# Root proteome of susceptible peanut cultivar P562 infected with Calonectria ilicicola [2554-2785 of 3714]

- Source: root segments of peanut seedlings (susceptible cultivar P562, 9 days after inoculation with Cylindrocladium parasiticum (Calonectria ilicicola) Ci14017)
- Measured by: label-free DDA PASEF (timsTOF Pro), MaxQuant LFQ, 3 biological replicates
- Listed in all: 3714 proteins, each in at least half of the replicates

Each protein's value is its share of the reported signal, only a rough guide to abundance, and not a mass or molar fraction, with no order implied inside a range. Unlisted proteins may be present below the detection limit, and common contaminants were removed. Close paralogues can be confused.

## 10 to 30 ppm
malonyl-CoA:anthocyanidin 5-O-glucoside-6-O-malonyltransferase-like (RYQ78859.1); vam6/Vps39-like protein (RYQ80218.1); cytochrome P450 81E8-like (RYQ80774.1); ADP-ribosylation factor-like protein 8A (RYQ80994.1); SNAP25 homologous protein SNAP33 (RYQ81804.1); putative 4-hydroxy-4-methyl-2-oxoglutarate aldolase 3 (RYQ82273.1); sphingosine kinase 1-like (RYQ82375.1); COP9 signalosome complex subunit 8 (RYQ82769.1); importin-4 (RYQ82835.1); phosphoinositide phospholipase C 2-like isoform X2 (RYQ83787.1); PI-PLC X domain-containing protein At5g67130-like isoform X1 (RYQ84222.1); chaperone protein ClpB4, mitochondrial (RYQ85076.1); phosphoserine phosphatase, chloroplastic (RYQ85679.1); pre-mRNA-splicing factor ISY1 homolog (RYQ86143.1); beta-glucosidase BoGH3B-like (RYQ86475.1); hydroxypyruvate reductase (RYQ86996.1); developmentally-regulated G-protein 2 (RYQ88814.1); phospholipid:diacylglycerol acyltransferase 1-like (RYQ88904.1); amidase 1 (RYQ90538.1); AT-hook motif nuclear-localized protein 6-like (RYQ91625.1); protein-tyrosine-phosphatase PTP1 isoform X1 (RYQ92979.1); multicopper oxidase LPR1-like (RYQ93700.1).
CBS domain-containing protein CBSCBSPB3-like isoform X1 (RYQ94303.1); isoflavone 7-O-methyltransferase-like isoform X1 (RYQ94448.1); putative clathrin assembly protein At2g25430 (RYQ94464.1); bifunctional epoxide hydrolase 2-like (RYQ94772.1); MLP-like protein 34 isoform X2 (RYQ95097.1); ALA-interacting subunit 3 (RYQ95484.1); ruBisCO large subunit-binding protein subunit beta, chloroplastic-like (RYQ96166.1); 3-deoxy-manno-octulosonate cytidylyltransferase, mitochondrial isoform X1 (RYQ96809.1); two pore calcium channel protein 1 (RYQ97452.1); vacuolar protein sorting-associated protein 18 homolog (RYQ97521.1); ESCRT-related protein CHMP1B-like (RYQ98363.1); protein GrpE isoform X1 (RYR00597.1); endoplasmic reticulum-Golgi intermediate compartment protein 3 (RYR00842.1); Niemann-Pick C1 protein (RYR00857.1); large proline-rich protein bag6-B isoform X2 (RYR00903.1); probable indole-3-acetic acid-amido synthetase GH3.6 isoform X1 (RYR01208.1); insulin-degrading enzyme-like 1, peroxisomal (RYR01394.1); serine/threonine-protein phosphatase PP1 (RYR02178.1); tubulin gamma-1 chain-like (RYR02612.1); hydroquinone glucosyltransferase (RYR02633.1); linoleate 13S-lipoxygenase 3-1, chloroplastic-like (RYR02838.1); pyruvate kinase 1, cytosolic-like isoform X1 (RYR03676.1).
spermidine hydroxycinnamoyl transferase-like isoform X1 (RYR04467.1); histidine biosynthesis bifunctional protein hisIE, chloroplastic isoform X2 (RYR04669.1); acyltransferase-like protein At3g26840, chloroplastic (RYR04838.1); metacaspase-1 (RYR05187.1); exocyst complex component SEC3A (RYR06306.1); alpha-galactosidase-like (RYR06970.1); polyribonucleotide nucleotidyltransferase 2, mitochondrial (RYR07204.1); pentatricopeptide repeat-containing protein At1g26460, mitochondrial (RYR09309.1); pyruvate kinase isozyme A, chloroplastic-like (RYR10073.1); far upstream element-binding protein 2 isoform X2 (RYR10325.1); mitochondrial outer membrane protein porin 2 (RYR11221.1); conserved oligomeric Golgi complex subunit 3 (RYR11319.1); protein argonaute 4-like (RYR11463.1); dolichyl-diphosphooligosaccharide--protein glycosyltransferase subunit STT3A (RYR11527.1); non-specific lipid-transfer protein 3-like (RYR14762.1); (+)-neomenthol dehydrogenase-like (RYR15226.1); subtilisin-like protease Glyma18g48580 (RYR16486.1); UDP-glycosyltransferase 74G1-like (RYR16529.1); transmembrane 9 superfamily member 3 (RYR17191.1); thioredoxin O1, mitochondrial-like (RYR17270.1); cannabidiolic acid synthase-like 2 (RYR17342.1); cell division control protein 2 homolog isoform X2 (RYR17389.1).
ERAD-associated E3 ubiquitin-protein ligase component HRD3A (RYR17687.1); 2-alkenal reductase (NADP(+)-dependent)-like (RYR17827.1); tropinone reductase homolog At5g06060-like (RYR18438.1); wall-associated receptor kinase-like 20 (RYR18453.1); YTH domain-containing family protein 1 isoform X2 (RYR18769.1); protein BOLA2 (RYR18975.1); heat shock protein 83-like (RYR19450.1); xyloglucan endotransglucosylase/hydrolase 2-like (RYR20551.1); 40S ribosomal protein S7-like (RYR20655.1); protein disulfide-isomerase 5-4 (RYR21283.1); alcohol dehydrogenase-like 1 (RYR22277.1); D-xylose-proton symporter-like 2 (RYR22322.1); serine/threonine-protein phosphatase 2A activator (RYR23430.1); 3-hydroxyisobutyryl-CoA hydrolase-like protein 1, mitochondrial (RYR24458.1); UTP--glucose-1-phosphate uridylyltransferase-like isoform X2 (RYR25213.1); glycerol-3-phosphate dehydrogenase SDP6, mitochondrial-like (RYR25724.1); pentatricopeptide repeat-containing protein At1g80270, mitochondrial-like (RYR26074.1); abscisic acid receptor PYR1-like isoform X1 (RYR27454.1); citrate synthase, glyoxysomal-like (RYR27467.1); U-box domain-containing protein 44-like (RYR27790.1); protein CROWDED NUCLEI 4 (RYR28961.1); methyl-CpG-binding domain-containing protein 11-like (RYR30634.1).
stem-specific protein TSJT1 (RYR31084.1); beta-glucuronosyltransferase GlcAT14A (RYR33183.1); probable methyltransferase PMT26 (RYR33753.1); transmembrane emp24 domain-containing protein p24delta3-like (RYR34227.1); polyadenylate-binding protein-interacting protein 12-like (RYR34236.1); protein CYPRO4 (RYR34450.1); GDSL esterase/lipase CPRD49 (RYR34757.1); very-long-chain 3-oxoacyl-CoA reductase 1-like (RYR35319.1); 3-oxoacyl-[acyl-carrier-protein] reductase 4-like (RYR35395.1); protein EXORDIUM-like 2 (RYR35704.1); clathrin light chain 1-like (RYR35986.1); spermidine coumaroyl-CoA acyltransferase (RYR36124.1); polypyrimidine tract-binding protein homolog 3 (RYR36685.1); ACT domain-containing protein ACR12 (RYR37023.1); methylthioribose kinase-like isoform X1 (RYR37272.1); cysteine and histidine-rich domain-containing protein RAR1 (RYR37538.1); short-chain dehydrogenase TIC 32, chloroplastic-like (RYR37642.1); probable glutathione S-transferase (RYR37970.1); polyadenylate-binding protein 1-like isoform X1 (RYR38015.1); basic leucine zipper and W2 domain-containing protein 2-like (RYR38741.1); probable aldo-keto reductase 1 (RYR38878.1); 26S protease regulatory subunit 6A homolog (RYR39227.1).
F-box protein At2g02240-like (RYR39971.1); glucose-1-phosphate adenylyltransferase large subunit 1-like isoform X1 (RYR41127.1); probable 6-phosphogluconolactonase 4, chloroplastic (RYR41541.1); chalcone synthase-like (RYR41768.1); ras-related protein RABE1c-like (RYR42757.1); V-type proton ATPase subunit a1-like (RYR42832.1); serine carboxypeptidase-like (RYR42938.1); multiprotein-bridging factor 1a (RYR43548.1); protein translation factor SUI1 homolog 1 (RYR43590.1); double-strand break repair protein MRE11 (RYR43781.1); serrate RNA effector molecule (RYR44092.1); pyridine nucleotide-disulfide oxidoreductase domain-containing protein 2-like (RYR44103.1); protein arginine N-methyltransferase 1.5 (RYR44432.1); beta-galactosidase 10 (RYR44683.1); H/ACA ribonucleoprotein complex subunit 4 (RYR44824.1); pyridoxine/pyridoxamine 5-phosphate oxidase 2 isoform X1 (RYR44852.1); purple acid phosphatase 18 (RYR45486.1); protein TRIGALACTOSYLDIACYLGLYCEROL 2, chloroplastic (RYR45739.1); 17.3 kDa class I heat shock protein-like (RYR46266.1); glutamate decarboxylase 4-like (RYR46482.1); universal stress protein A-like protein (RYR46493.1); UDP-glycosyltransferase 87A1-like (RYR46730.1).
probable LRR receptor-like serine/threonine-protein kinase At1g06840 (RYR46934.1); probable phosphopantothenoylcysteine decarboxylase (RYR47102.1); vacuolar protein sorting-associated protein 9A-like (RYR47666.1); TOM1-like protein 2 (RYR47879.1); cleavage and polyadenylation specificity factor subunit 3-I (RYR48517.1); outer envelope pore protein 21, chloroplastic (RYR48844.1); DCN1-like protein 2 isoform X2 (RYR49409.1); 2-oxoisovalerate dehydrogenase subunit alpha 2, mitochondrial-like (RYR49542.1); bifunctional phosphatase IMPL2, chloroplastic-like (RYR49740.1); pre-mRNA-processing-splicing factor 8-like (RYR50781.1); syntaxin-71-like (RYR50880.1); expansin-A11-like (RYR51148.1); glutathione reductase, chloroplastic (RYR51378.1); calmodulin-like (RYR51421.1); selenocysteine methyltransferase (RYR51446.1); probable glutathione peroxidase 5 (RYR51532.1); dirigent protein 21-like (RYR51621.1); 1-acyl-sn-glycerol-3-phosphate acyltransferase 2-like (RYR51749.1); villin-3 (RYR51807.1); peptidyl-prolyl cis-trans isomerase FKBP42 isoform X2 (RYR52971.1); probable ADP-ribosylation factor GTPase-activating protein AGD6 (RYR53008.1); secoisolariciresinol dehydrogenase-like (RYR53292.1).
14 kDa zinc-binding protein (RYR53660.1); protein DETOXIFICATION 21-like (RYR53696.1); UDP-glycosyltransferase 73C1-like (RYR53817.1); apyrase 2-like (RYR54055.1); peroxidase 55 (RYR54427.1); dynamin-related protein 1E-like (RYR54667.1); hydroquinone glucosyltransferase-like (RYR54733.1); probable carboxylesterase 15 (RYR54750.1); serine carboxypeptidase-like 42 (RYR54885.1); TOM1-like protein 2 (RYR54993.1); 21 kDa protein-like (RYR55887.1); cytidine deaminase 1 (RYR57666.1); universal stress protein A-like protein (RYR57733.1); bromodomain-containing protein 4 (RYR57763.1); probable methyltransferase PMT2 (RYR58525.1); protein P21-like (RYR58718.1); cell division control protein 48-like isoform X1 (RYR58801.1); protein phosphatase methylesterase 1 (RYR58932.1); TOM1-like protein 2 (RYR59027.1); kynurenine formamidase-like (RYR59282.1); AP-1 complex subunit gamma-2-like (RYR59448.1); UDP-glycosyltransferase 83A1-like (RYR60480.1).
subtilisin-like protease Glyma18g48580 (RYR60775.1); LETM1 and EF-hand domain-containing protein 1, mitochondrial-like (RYR60873.1); putative RNA-binding protein Luc7-like 2 (RYR60916.1); desiccation protectant protein Lea14 homolog (RYR60999.1); peroxisomal membrane protein 11D (RYR61261.1); transducin beta-like protein 2 (RYR61413.1); AMP deaminase-like (RYR61876.1); serine hydroxymethyltransferase 3, chloroplastic-like (RYR62083.1); subtilisin-like protease SBT2.6 (RYR62649.1); beta-glucosidase BoGH3B-like (RYR63064.1); vacuolar protein sorting-associated protein 53 A-like (RYR63185.1); heme oxygenase 1, chloroplastic-like (RYR63197.1); farnesyl pyrophosphate synthase 1 (RYR63230.1); aspartic proteinase A1 (RYR63391.1); purple acid phosphatase 15 isoform X1 (RYR63641.1); 60S ribosomal protein L3 (RYR64391.1); probable inactive receptor kinase At1g48480 (RYR64655.1); H/ACA ribonucleoprotein complex subunit 3-like protein (RYR65157.1); anthranilate phosphoribosyltransferase (RYR65170.1); THO complex subunit 4D-like (RYR65384.1); patellin-3-like (RYR66306.1); heat shock protein 83-like (RYR66640.1).
asparagine--tRNA ligase, cytoplasmic 1 (RYR66965.1); biotin carboxylase 2, chloroplastic (RYR67115.1); plant intracellular Ras-group-related LRR protein 9-like (RYR67563.1); aldehyde dehydrogenase family 2 member C4-like (RYR67894.1); peroxisome biogenesis protein 22-like (RYR69010.1); conserved oligomeric Golgi complex subunit 7 (RYR69508.1); ATPase family AAA domain-containing protein 3-B (RYR69577.1); alcohol dehydrogenase class-3-like (RYR69838.1); probable NAD(P)H dehydrogenase (quinone) FQR1-like 2 (RYR70056.1); 4-hydroxy-tetrahydrodipicolinate synthase, chloroplastic (RYR72025.1); flagellar radial spoke protein 5 isoform X2 (RYR72468.1); GDSL esterase/lipase CPRD49-like (RYR72510.1); 60S ribosomal protein L13a-4 (RYR73207.1); cell division cycle 5-like protein (RYR73316.1); glycolipid transfer protein 1-like (RYR73822.1); protein BOLA4, chloroplastic/mitochondrial (RYR74562.1); probable inactive purple acid phosphatase 29 isoform X2 (RYR74905.1); probable L-gulonolactone oxidase 6 (RYR74954.1); CCR4-NOT transcription complex subunit 3-like isoform X1 (RYR75596.1); pto-interacting protein 1-like (RYR75934.1); UPF0613 protein PB24D3.06c (RYR76234.1); ADP-ribosylation factor 1 (RYR76980.1).
LOW QUALITY PROTEIN: calmodulin-binding protein 60 B (RYR76997.1); transportin-3 (RYR77559.1); quinolinate synthase, chloroplastic (RYR77706.1); aspartic proteinase-like protein 1 (RYR79056.1); plant UBX domain-containing protein 7 isoform X1 (RYR79183.1); non-specific lipid-transfer protein 1-like (RYR79450.1); cinnamoyl-CoA reductase 1 (RYR79523.1); non-specific phospholipase C1 (RYR79613.1); 40S ribosomal protein S8 (RYR79843.1); protein GrpE-like (RYR79889.1); suppressor of mec-8 and unc-52 protein homolog 1 (RYR80051.1); L-ascorbate oxidase homolog (RYR80103.1).